Gallus gallus MRPS6 (28S ribosomal protein S6, mitochondrial) [Q5ZIJ2]

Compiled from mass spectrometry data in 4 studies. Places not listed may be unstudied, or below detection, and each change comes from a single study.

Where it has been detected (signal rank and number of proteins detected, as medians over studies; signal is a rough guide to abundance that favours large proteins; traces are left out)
chondrogenic micromass culture | #1500 of 5900 (1 study)
midbrain | #2000 of 5800 (1 study)
DT40 cells | #2100 of 5100 (2 studies, 1600 to 2600)

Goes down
day 15 vs day 1 of chondrogenic culture [chondrogenic micromass cultures from chicken embryonic limb bud chondroprogenitor cells]: 2.4-fold (n=3)